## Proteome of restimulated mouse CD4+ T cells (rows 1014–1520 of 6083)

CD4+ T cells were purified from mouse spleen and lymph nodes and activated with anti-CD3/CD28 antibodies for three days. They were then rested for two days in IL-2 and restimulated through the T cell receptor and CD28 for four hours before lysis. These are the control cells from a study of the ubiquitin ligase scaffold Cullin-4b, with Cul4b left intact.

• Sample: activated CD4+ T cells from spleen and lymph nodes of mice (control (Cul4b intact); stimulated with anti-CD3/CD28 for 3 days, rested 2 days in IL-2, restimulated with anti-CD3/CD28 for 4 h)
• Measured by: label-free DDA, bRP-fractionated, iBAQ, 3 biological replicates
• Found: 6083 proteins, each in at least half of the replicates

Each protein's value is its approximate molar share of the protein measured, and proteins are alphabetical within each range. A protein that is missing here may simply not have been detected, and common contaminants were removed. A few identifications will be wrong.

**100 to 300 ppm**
Gene name,Protein
Abcf1,ATP-binding cassette sub-family F member 1
Abcf2,ATP-binding cassette sub-family F member 2
Acaa1a/Acaa1b,"3-ketoacyl-CoA thiolase A, peroxisomal"
Acads,"Short-chain specific acyl-CoA dehydrogenase, mitochondrial"
Acin1,Apoptotic chromatin condensation inducer in the nucleus
Acsl4,Long-chain-fatty-acid--CoA ligase 4
Actn1,Alpha-actinin-1
Adk,Adenosine kinase
Adprh,ADP-ribosylhydrolase ARH1
Agfg1,Arf-GAP domain and FG repeat-containing protein 1
Ahcyl2,Putative adenosylhomocysteinase 3
Aldh18a1,Delta-1-pyrroline-5-carboxylate synthase
Apeh,Acylamino-acid-releasing enzyme
Arap1,"Arf-GAP with Rho-GAP domain, ANK repeat and PH domain-containing protein 1"
Arf6,ADP-ribosylation factor 6
Arglu1,Arginine and glutamate-rich protein 1
Arhgap15,Rho GTPase-activating protein 15
Arl6ip1,ADP-ribosylation factor-like protein 6-interacting protein 1
Atp5pb,"ATP synthase peripheral stalk subunit b, mitochondrial"
Atp6v1b2,"V-type proton ATPase subunit B, brain isoform"
Atp6v1e1,V-type proton ATPase subunit E 1
Bacc1,BPTF-associated chromatin complex component 1
Bbc3,Bcl-2-binding component 3
Bclaf1,Bcl-2-associated transcription factor 1
Bsg,Basigin
Camk4,Calcium/calmodulin-dependent protein kinase type IV
Canx,Calnexin
Capn1,Calpain-1 catalytic subunit
Carhsp1,Calcium-regulated heat stable protein 1
Cast,Calpastatin
Cat,Catalase
Ccdc6,Coiled-coil domain-containing protein 6
Ccs,Copper chaperone for superoxide dismutase
Cd2,T-cell surface antigen CD2
Cd3e,T-cell surface glycoprotein CD3 epsilon chain
Cd4,T-cell surface glycoprotein CD4
Cd47,Leukocyte surface antigen CD47
Cdc5l,Cell division cycle 5-like protein
Cdk2ap1/Cdk2ap2,Cyclin-dependent kinase 2-associated protein 1
Celf1,CUGBP Elav-like family member 1
Chchd3,MICOS complex subunit Mic19
Cherp,Calcium homeostasis endoplasmic reticulum protein
Chmp2a,Charged multivesicular body protein 2a
Cisd1,CDGSH iron-sulfur domain-containing protein 1
Clic4,Chloride intracellular channel protein 4
Clns1a,Methylosome subunit pICln
Cmc1,COX assembly mitochondrial protein homolog
Cnp,"2',3'-cyclic-nucleotide 3'-phosphodiesterase"
Copb2,Coatomer subunit beta'
Copg1,Coatomer subunit gamma-1
Cops2,COP9 signalosome complex subunit 2
Cops8,COP9 signalosome complex subunit 8
Cpne3,Copine-3
Cradd,Death domain-containing protein CRADD
Cse1l,Exportin-2
Cstf1,Cleavage stimulation factor subunit 1
Cstf2,Cleavage stimulation factor subunit 2
Ctcf,Transcriptional repressor CTCF
Ctps1,CTP synthase 1
Ctsb,Cathepsin B
Ctsz,Cathepsin Z
Cuta,Protein CutA
Cyb5b,Cytochrome b5 type B
Denr,Density-regulated protein
Dnajb1,DnaJ homolog subfamily B member 1
Dnajc2,DnaJ homolog subfamily C member 2
Dnajc7,DnaJ homolog subfamily C member 7
Dnm2,Dynamin-2
Dnpep,Aspartyl aminopeptidase
Dnph1,5-hydroxymethyl-dUMP N-hydrolase
Dock2,Dedicator of cytokinesis protein 2
Dpp3,Dipeptidyl peptidase 3
Dynlrb1,Dynein light chain roadblock-type 1
Echs1,"Enoyl-CoA hydratase, mitochondrial"
Eif2a,Eukaryotic translation initiation factor 2A
Eif4g1,Eukaryotic translation initiation factor 4 gamma 1
Exosc4,Exosome complex component RRP41
Exosc5,Exosome complex component RRP46
Exosc6,Exosome complex component MTR3
Fkbp5,Peptidyl-prolyl cis-trans isomerase FKBP5
Gfus,GDP-L-fucose synthase
Git2,ARF GTPase-activating protein GIT2
Gmppb,Mannose-1-phosphate guanylyltransferase catalytic subunit beta
Gng2,Guanine nucleotide-binding protein G(I)/G(S)/G(O) subunit gamma-2
Gnpda1,Glucosamine-6-phosphate deaminase 1
Gps1,COP9 signalosome complex subunit 1
Grk2,Beta-adrenergic receptor kinase 1
Gsn,Gelsolin
Gsr,"Glutathione reductase, mitochondrial"
Gsto1,Glutathione S-transferase omega-1
Gtf2f2,General transcription factor IIF subunit 2
Gtpbp1,GTP-binding protein 1
Gvin1,Interferon-induced very large GTPase 1
Hat1,Histone acetyltransferase type B catalytic subunit
Hcfc1,Host cell factor 1
Hdlbp,Vigilin
Hist2h2aa1,Histone H2A type 2-A
Hmbs,Porphobilinogen deaminase
Hmgcs1,"Hydroxymethylglutaryl-CoA synthase, cytoplasmic"
Hnrnph2,Heterogeneous nuclear ribonucleoprotein H2
Hp1bp3,Heterochromatin protein 1-binding protein 3
Hpcal1,Hippocalcin-like protein 1
Hpf1,Histone PARylation factor 1
Hsd17b4,Peroxisomal multifunctional enzyme type 2
Hspa14,Heat shock 70 kDa protein 14
Iars1,"Isoleucine--tRNA ligase, cytoplasmic"
Idh3g,"Isocitrate dehydrogenase [NAD] subunit gamma 1, mitochondrial"
Ifi30,Gamma-interferon-inducible lysosomal thiol reductase
Ifi35,Interferon-induced 35 kDa protein homolog
Ik,Protein Red
Ilf2,Interleukin enhancer-binding factor 2
Ilk,Scaffold protein ILK
Immt,MICOS complex subunit Mic60
Impa2,Inositol monophosphatase 2
Irgm1,Immunity-related GTPase family M protein 1
Isg20,Interferon-stimulated gene 20 kDa protein
Isoc1,Isochorismatase domain-containing protein 1
Isoc2a,Isochorismatase domain-containing protein 2A
Itgal,Integrin alpha-L
Jpt2,Jupiter microtubule associated homolog 2
Kpna2,Importin subunit alpha-1
Kpna4,Importin subunit alpha-3
Kras,GTPase KRas
Lars1,"Leucine--tRNA ligase, cytoplasmic"
Lime1,Lck-interacting transmembrane adapter 1
Lims1,LIM and senescent cell antigen-like-containing domain protein 1
Lonp1,"Lon protease homolog, mitochondrial"
Lrrc47,Leucine-rich repeat-containing protein 47
Lrrfip1,Leucine-rich repeat flightless-interacting protein 1
M6pr,Cation-dependent mannose-6-phosphate receptor
Map2k2,Dual specificity mitogen-activated protein kinase kinase 2
Mapk14,Mitogen-activated protein kinase 14
Mdp1,Magnesium-dependent phosphatase 1
Memo1,Protein MEMO1
Metap1,Methionine aminopeptidase 1
Mettl26,Methyltransferase-like 26
Mix23,Protein MIX23
Mov10,Putative helicase MOV-10
Mrto4,mRNA turnover protein 4 homolog
Msh2,DNA mismatch repair protein Msh2
Mt1,Metallothionein-1
Mtrex,Exosome RNA helicase MTR4
Mvd,Diphosphomevalonate decarboxylase
Mycbp,c-Myc-binding protein
Myl1/Myl3,"Myosin light chain 1/3, skeletal muscle isoform"
Naa15,"N-alpha-acetyltransferase 15, NatA auxiliary subunit"
Napa,Alpha-soluble NSF attachment protein
Ncaph,Condensin complex subunit 2
Ndufa10,"NADH dehydrogenase [ubiquinone] 1 alpha subcomplex subunit 10, mitochondrial"
Ndufa12,NADH dehydrogenase [ubiquinone] 1 alpha subcomplex subunit 12
Ndufa2,NADH dehydrogenase [ubiquinone] 1 alpha subcomplex subunit 2
Ndufa7,NADH dehydrogenase [ubiquinone] 1 alpha subcomplex subunit 7
Ndufb1,NADH dehydrogenase [ubiquinone] 1 beta subcomplex subunit 1
Ndufb9,NADH dehydrogenase [ubiquinone] 1 beta subcomplex subunit 9
Ndufc2,NADH dehydrogenase [ubiquinone] 1 subunit C2
Nek7,Serine/threonine-protein kinase Nek7
Nfkb1,Nuclear factor NF-kappa-B p105 subunit
Nip7,60S ribosome subunit biogenesis protein NIP7 homolog
Nmi,N-myc-interactor
Nmt1,Glycylpeptide N-tetradecanoyltransferase 1
Nsdhl,"Sterol-4-alpha-carboxylate 3-dehydrogenase, decarboxylating"
Nt5c3b,7-methylguanosine phosphate-specific 5'-nucleotidase
Nub1,NEDD8 ultimate buster 1
Nudt2,Bis(5'-nucleosyl)-tetraphosphatase [asymmetrical]
Nup37,Nucleoporin Nup37
Nup62,Nuclear pore glycoprotein p62
Nup93,Nuclear pore complex protein Nup93
Ogdh,2-oxoglutarate dehydrogenase complex component E1
Pc,"Pyruvate carboxylase, mitochondrial"
Pdcd4,Programmed cell death protein 4
Pds5a,Sister chromatid cohesion protein PDS5 homolog A
Pef1,Peflin
Pepd,Xaa-Pro dipeptidase
Pgp,Glycerol-3-phosphate phosphatase
Phf6,PHD finger protein 6
Pitpnb,Phosphatidylinositol transfer protein beta isoform
Plin3,Perilipin-3
Pnn,Pinin
Poldip3,Polymerase delta-interacting protein 3
Polr2k,"DNA-directed RNA polymerases I, II, and III subunit RPABC4"
Polr2l,"DNA-directed RNA polymerases I, II, and III subunit RPABC5"
Ppme1,Protein phosphatase methylesterase 1
Ppp1cb,Serine/threonine-protein phosphatase PP1-beta catalytic subunit
Ppp1r11,E3 ubiquitin-protein ligase PPP1R11
Ppp1r12a,Protein phosphatase 1 regulatory subunit 12A
Ppp1r14b,Protein phosphatase 1 regulatory subunit 14B
Ppp1r8,Nuclear inhibitor of protein phosphatase 1
Ppp2r2a,Serine/threonine-protein phosphatase 2A 55 kDa regulatory subunit B alpha isoform
Ppp6c,Serine/threonine-protein phosphatase 6 catalytic subunit
Ppt1,Palmitoyl-protein thioesterase 1
Pqbp1,Polyglutamine-binding protein 1
Prpf4,U4/U6 small nuclear ribonucleoprotein Prp4
Prpf40a,Pre-mRNA-processing factor 40 homolog A
Prps2,Ribose-phosphate pyrophosphokinase 2
Prpsap1,Phosphoribosyl pyrophosphate synthase-associated protein 1
Psmd12,26S proteasome non-ATPase regulatory subunit 12
Psmd5,26S proteasome non-ATPase regulatory subunit 5
Psmd8,26S proteasome non-ATPase regulatory subunit 8
Psmd9,26S proteasome non-ATPase regulatory subunit 9
Psmg1,Proteasome assembly chaperone 1
Psmg3,Proteasome assembly chaperone 3
Psmg4,Proteasome assembly chaperone 4
Ptpn2,Tyrosine-protein phosphatase non-receptor type 2
Pura,Transcriptional activator protein Pur-alpha
Pyhin1/Ifi214,Pyrin and HIN domain-containing protein 1
Rab10,Ras-related protein Rab-10
Rab5c,Ras-related protein Rab-5C
Rab6a/Rab6b,Ras-related protein Rab-6A
Rab8a,Ras-related protein Rab-8A
Ranbp3,Ran-binding protein 3
Rasal3,RAS protein activator like-3
Rfc2,Replication factor C subunit 2
Rfc3,Replication factor C subunit 3
Rfc5,Replication factor C subunit 5
Rnaseh2a,Ribonuclease H2 subunit A
Rnaseh2c,Ribonuclease H2 subunit C
Rnaset2b/Rnaset2a,Ribonuclease T2-B
Rpe,Ribulose-phosphate 3-epimerase
Rsu1,Ras suppressor protein 1
Rwdd1,RWD domain-containing protein 1
Safb,Scaffold attachment factor B1
Sar1a,Small COPII coat GTPase SAR1A
Sec22b,Vesicle-trafficking protein SEC22b
Sec23b,Protein transport protein Sec23B
Sf3b4,Splicing factor 3B subunit 4
Sh2d1a,SH2 domain-containing protein 1A
Sh3bp1,SH3 domain-binding protein 1
Sh3gl1,Endophilin-A2
Skap1,Src kinase-associated phosphoprotein 1
Slc25a3,Solute carrier family 25 member 3
Slc3a2,Amino acid transporter heavy chain SLC3A2
Slc7a5,Large neutral amino acids transporter small subunit 1
Slirp,"SRA stem-loop-interacting RNA-binding protein, mitochondrial"
Smarcb1,SWI/SNF-related matrix-associated actin-dependent regulator of chromatin subfamily B member 1
Smarcc1,SWI/SNF complex subunit SMARCC1
Smchd1,Structural maintenance of chromosomes flexible hinge domain-containing protein 1
Smndc1,Survival of motor neuron-related-splicing factor 30
Snx1,Sorting nexin-1
Sp110,Sp110 nuclear body protein
Spcs1,Signal peptidase complex subunit 1
Srp14,Signal recognition particle 14 kDa protein
Srp54,Signal recognition particle subunit SRP54
Srp9,Signal recognition particle 9 kDa protein
Srsf9,Serine/arginine-rich splicing factor 9
Ss18,Protein SSXT
Stat3,Signal transducer and activator of transcription 3
Sugt1,Protein SGT1 homolog
Supt5h,Transcription elongation factor SPT5
Tap2,Antigen peptide transporter 2
Tbcb,Tubulin-folding cofactor B
Tcof1,Treacle protein
Themis,Protein THEMIS
Tial1,Nucleolysin TIAR
Tmed9,Transmembrane emp24 domain-containing protein 9
Tnfaip8,Tumor necrosis factor alpha-induced protein 8
Tnfrsf18,Tumor necrosis factor receptor superfamily member 18
Top1,DNA topoisomerase 1
Top2b,DNA topoisomerase 2-beta
Tpd52,Tumor protein D52
Trap1,"Heat shock protein 75 kDa, mitochondrial"
Tsnax,Translin-associated protein X
Ttll12,Tubulin--tyrosine ligase-like protein 12
Txndc12,Thioredoxin domain-containing protein 12
Txndc5,Thioredoxin domain-containing protein 5
U2surp,U2 snRNP-associated SURP motif-containing protein
Ubap2l,Ubiquitin-associated protein 2-like
Ube2a,Ubiquitin-conjugating enzyme E2 A
Ube2c,Ubiquitin-conjugating enzyme E2 C
Ube2h,Ubiquitin-conjugating enzyme E2 H
Ubqln1,Ubiquilin-1
Ubtf,Nucleolar transcription factor 1
Upf1,Regulator of nonsense transcripts 1
Uqcr10,Cytochrome b-c1 complex subunit 9
Usp14,Ubiquitin carboxyl-terminal hydrolase 14
Vapa,Vesicle-associated membrane protein-associated protein A
Vps25,Vacuolar protein-sorting-associated protein 25
Was,Actin nucleation-promoting factor WAS
Wdr12,Ribosome biogenesis protein WDR12
Wdr5,WD repeat-containing protein 5
Wdr77,Methylosome protein WDR77
Wdr82,WD repeat-containing protein 82
Wipf1,WAS/WASL-interacting protein family member 1
Xpnpep1,Xaa-Pro aminopeptidase 1
Xpo1,Exportin-1
Xrn2,5'-3' exoribonuclease 2
Yars1,"Tyrosine--tRNA ligase, cytoplasmic"
Zbp1,Z-DNA-binding protein 1
Zbtb8os,Protein archease

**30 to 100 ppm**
Gene,Protein
Aacs,Acetoacetyl-CoA synthetase
Aak1,AP2-associated protein kinase 1
Aass,"Alpha-aminoadipic semialdehyde synthase, mitochondrial"
Acot13,Acyl-coenzyme A thioesterase 13
Acot9/Acot10,"Acyl-coenzyme A thioesterase 9, mitochondrial"
Acyp1,Acylphosphatase-1
Ada,Adenosine deaminase
Add3,Gamma-adducin
Adi1,Acireductone dioxygenase
Aifm1,"Apoptosis-inducing factor 1, mitochondrial"
Ak3,"GTP:AMP phosphotransferase AK3, mitochondrial"
Akap8,A-kinase anchor protein 8
Ankrd44,Serine/threonine-protein phosphatase 6 regulatory ankyrin repeat subunit B
Ap1b1,AP-1 complex subunit beta-1
Ap1m1,AP-1 complex subunit mu-1
Ap2a1,AP-2 complex subunit alpha-1
Ap2m1,AP-2 complex subunit mu
Arf4,ADP-ribosylation factor 4
Arpp19,cAMP-regulated phosphoprotein 19
Asf1b,Histone chaperone ASF1B
Asns,Asparagine synthetase [glutamine-hydrolyzing]
Atp6v1a,V-type proton ATPase catalytic subunit A
Atp6v1g1,V-type proton ATPase subunit G 1
Atxn2l,Ataxin-2-like protein
Baz1b,Tyrosine-protein kinase BAZ1B
Bcl2,Apoptosis regulator Bcl-2
Bin1,Myc box-dependent-interacting protein 1
Bola1,BolA-like protein 1
Cab39,Calcium-binding protein 39
Capn2,Calpain-2 catalytic subunit
Cbr4,3-oxoacyl-[acyl-carrier-protein] reductase
Ccar1,Cell division cycle and apoptosis regulator protein 1
Ccar2,Cell cycle and apoptosis regulator protein 2
Ccdc12,Coiled-coil domain-containing protein 12
Cd247,T-cell surface glycoprotein CD3 zeta chain
Cd3g,T-cell surface glycoprotein CD3 gamma chain
Cdk6,Cyclin-dependent kinase 6
Cetn2,Centrin-2
Cfdp1,Craniofacial development protein 1
Clint1,Clathrin interactor 1
Cltb,Clathrin light chain B
Cmas,N-acylneuraminate cytidylyltransferase
Cops3,COP9 signalosome complex subunit 3
Cops5,COP9 signalosome complex subunit 5
Cops7a,COP9 signalosome complex subunit 7a
Csde1,Cold shock domain-containing protein E1
Ctps2,CTP synthase 2
Ctss,Cathepsin S
Ddx42,ATP-dependent RNA helicase DDX42
Ddx49,Probable ATP-dependent RNA helicase DDX49
Dhrs1,Dehydrogenase/reductase SDR family member 1
Diaph1,Protein diaphanous homolog 1
Dlst,"Dihydrolipoyllysine-residue succinyltransferase component of 2-oxoglutarate dehydrogenase complex, mitochondrial"
Dnajc3,DnaJ homolog subfamily C member 3
Dnm1l,Dynamin-1-like protein
Drg1,Developmentally-regulated GTP-binding protein 1
Dtymk,Thymidylate kinase
Dync1h1,Cytoplasmic dynein 1 heavy chain 1
Ebna1bp2,Probable rRNA-processing protein EBP2
Eci1,"Enoyl-CoA delta isomerase 1, mitochondrial"
Eefsec,Selenocysteine-specific elongation factor
Eif1b,Eukaryotic translation initiation factor 1b
Eif2b2,Translation initiation factor eIF2B subunit beta
Eif5b,Eukaryotic translation initiation factor 5B
Elf1,ETS-related transcription factor Elf-1
Emc8,ER membrane protein complex subunit 8
Emg1,Ribosomal RNA small subunit methyltransferase NEP1
Eml2,Echinoderm microtubule-associated protein-like 2
Eno3,Beta-enolase
Ensa,Alpha-endosulfine
Erap1,Endoplasmic reticulum aminopeptidase 1
Exosc1,Exosome complex component CSL4
Exosc7,Exosome complex exonuclease RRP42
Exosc8,Exosome complex component RRP43
Fam136a,Protein FAM136A
Fam50a,Protein FAM50A
Fam98b,Protein FAM98B
Fbll1,RNA 2'-O-methyltransferase FBLL1
Fhl3,Four and a half LIM domains protein 3
Fip1l1,Pre-mRNA 3'-end-processing factor FIP1
G3bp2,Ras GTPase-activating protein-binding protein 2
Gabpa,GA-binding protein alpha chain
Gatad2b,Transcriptional repressor p66-beta
Ggact,Gamma-glutamylaminecyclotransferase
Gid8,Glucose-induced degradation protein 8 homolog
Gls,"Glutaminase kidney isoform, mitochondrial"
Glyr1,Cytokine-like nuclear factor N-PAC
Gpsm3,G-protein-signaling modulator 3
Grcc10,Protein C10
Grwd1,Glutamate-rich WD repeat-containing protein 1
Gstt2,Glutathione S-transferase theta-2
Gtf2f1,General transcription factor IIF subunit 1
H2-Q7/H2-Q9,"H-2 class I histocompatibility antigen, Q7 alpha chain"
H2bu2/H2bc26,H2B.U histone 2
Hddc2,5'-deoxynucleotidase HDDC2
Hdgfl3,Hepatoma-derived growth factor-related protein 3
Hexb,Beta-hexosaminidase subunit beta
Hibadh,"3-hydroxyisobutyrate dehydrogenase, mitochondrial"
Hsph1,Heat shock protein 105 kDa
Iah1,Isoamyl acetate-hydrolyzing esterase 1 homolog
Ide,Insulin-degrading enzyme
Iigp1,Interferon-inducible GTPase 1
Impdh1,Inosine-5'-monophosphate dehydrogenase 1
Inpp4b,"Type II inositol 3,4-bisphosphate 4-phosphatase"
Isg15,Ubiquitin-like protein ISG15
Junb,Transcription factor JunB
Kif5b,Kinesin-1 heavy chain
Kpna3,Importin subunit alpha-4
Larp1,La-related protein 1
Ldhb,L-lactate dehydrogenase B chain
Lgals3bp,Galectin-3-binding protein
Llph,Protein LLP homolog
Lman1,Protein ERGIC-53
Lman2,Vesicular integral-membrane protein VIP36
Lmnb2,Lamin-B2
Lsm12,Protein LSM12
Lsm14a,Protein LSM14 homolog A
Map2k1,Dual specificity mitogen-activated protein kinase kinase 1
Map4,Microtubule-associated protein 4
Maz,Myc-associated zinc finger protein
Metap2,Methionine aminopeptidase 2
Mob1a/Mob1b,MOB kinase activator 1A
Mrfap1,MORF4 family-associated protein 1
Msh6,DNA mismatch repair protein Msh6
Mthfd2,"Bifunctional methylenetetrahydrofolate dehydrogenase/cyclohydrolase, mitochondrial"
Naa10,N-alpha-acetyltransferase 10
Naxe,NAD(P)H-hydrate epimerase
Ncapd2,Condensin complex subunit 1
Ndufa8,NADH dehydrogenase [ubiquinone] 1 alpha subcomplex subunit 8
Ndufb10,NADH dehydrogenase [ubiquinone] 1 beta subcomplex subunit 10
Ndufs1,"NADH-ubiquinone oxidoreductase 75 kDa subunit, mitochondrial"
Ndufs3,"NADH dehydrogenase [ubiquinone] iron-sulfur protein 3, mitochondrial"
Ndufs7,"NADH dehydrogenase [ubiquinone] iron-sulfur protein 7, mitochondrial"
Ndufs8,"NADH dehydrogenase [ubiquinone] iron-sulfur protein 8, mitochondrial"
Ndufv2,"NADH dehydrogenase [ubiquinone] flavoprotein 2, mitochondrial"
Nfyb,Nuclear transcription factor Y subunit beta
Nifk,MKI67 FHA domain-interacting nucleolar phosphoprotein
Nipsnap1,Protein NipSnap homolog 1
Nmral1,NmrA-like family domain-containing protein 1
Nop2,28S rRNA (cytosine-C(5))-methyltransferase
Nrf1,Nuclear respiratory factor 1
Nsf,Vesicle-fusing ATPase
Nubp2,Cytosolic Fe-S cluster assembly factor NUBP2
Nup35,Nucleoporin NUP35
Nup43,Nucleoporin Nup43
Nup50,Nuclear pore complex protein Nup50
Nxf1,Nuclear RNA export factor 1
Pam16,Mitochondrial import inner membrane translocase subunit TIM16
Pck2,"Phosphoenolpyruvate carboxykinase [GTP], mitochondrial"
Pclaf,PCNA-associated factor
Pdcl3,Phosducin-like protein 3
Pdlim2,PDZ and LIM domain protein 2
Pih1d1,PIH1 domain-containing protein 1
Plec,Plectin
Plrg1,Pleiotropic regulator 1
Pold1,DNA polymerase delta catalytic subunit
Pold2,DNA polymerase delta subunit 2
Pole3,DNA polymerase epsilon subunit 3
Polr2c,DNA-directed RNA polymerase II subunit RPB3
Polr2d,DNA-directed RNA polymerase II subunit RPB4
Polr2i,DNA-directed RNA polymerase II subunit RPB9
Prkacb,cAMP-dependent protein kinase catalytic subunit beta
Prpf6,Pre-mRNA-processing factor 6
Psmf1,Proteasome inhibitor PI31 subunit
Ptpn1,Tyrosine-protein phosphatase non-receptor type 1
Ptpn7,Tyrosine-protein phosphatase non-receptor type 7
Rab2a,Ras-related protein Rab-2A
Rab8b,Ras-related protein Rab-8B
Rad21,Double-strand-break repair protein rad21 homolog
Rassf2,Ras association domain-containing protein 2
Rbm22,Pre-mRNA-splicing factor RBM22
Rbm7,RNA-binding protein 7
Rcn1,Reticulocalbin-1
Rcsd1,CapZ-interacting protein
Rnaseh2b,Ribonuclease H2 subunit B
Rnf114,E3 ubiquitin-protein ligase RNF114
Rnmt,mRNA cap guanine-N(7) methyltransferase
Rpn2,Dolichyl-diphosphooligosaccharide--protein glycosyltransferase subunit 2
Runx1,Runt-related transcription factor 1
Sart1,U4/U6.U5 tri-snRNP-associated protein 1
Scfd1,Sec1 family domain-containing protein 1
Sec31a,Protein transport protein Sec31A
Sec61b,Protein transport protein Sec61 subunit beta
Seh1l,Nucleoporin SEH1
Smarcd2,SWI/SNF-related matrix-associated actin-dependent regulator of chromatin subfamily D member 2
Smarce1,SWI/SNF-related matrix-associated actin-dependent regulator of chromatin subfamily E member 1
Snx12,Sorting nexin-12
Snx6,Sorting nexin-6
Srp68,Signal recognition particle subunit SRP68
Srsf4,Serine/arginine-rich splicing factor 4
Ssbp1,"Single-stranded DNA-binding protein, mitochondrial"
Ssr1,Translocon-associated protein subunit alpha
Stat5a,Signal transducer and activator of transcription 5A
Sting1,Stimulator of interferon genes protein
Stk39,STE20/SPS1-related proline-alanine-rich protein kinase
Sucla2,"Succinate--CoA ligase [ADP-forming] subunit beta, mitochondrial"
Supt4h1b/Supt4h1a,Transcription elongation factor SPT4-B
Syf2,Pre-mRNA-splicing factor SYF2
Tfam,"Transcription factor A, mitochondrial"
Tiprl,TIP41-like protein
Tra2a,Transformer-2 protein homolog alpha
Trnt1,"CCA tRNA nucleotidyltransferase 1, mitochondrial"
Tsfm,"Elongation factor Ts, mitochondrial"
Txn2,"Thioredoxin, mitochondrial"
Tyms,Thymidylate synthase
Ube2g2,Ubiquitin-conjugating enzyme E2 G2
Uggt1,UDP-glucose:glycoprotein glucosyltransferase 1
Uhrf1,E3 ubiquitin-protein ligase UHRF1
Urod,Uroporphyrinogen decarboxylase
Usp38,Ubiquitin carboxyl-terminal hydrolase 38
Usp7,Ubiquitin carboxyl-terminal hydrolase 7
Utp18,U3 small nucleolar RNA-associated protein 18 homolog
Vamp8,Vesicle-associated membrane protein 8
Vav1,Proto-oncogene vav
Vps35,Vacuolar protein sorting-associated protein 35
Vta1,Vacuolar protein sorting-associated protein VTA1 homolog
Wdr43,WD repeat-containing protein 43
Znf706,Zinc finger protein 706
Zyx,Zyxin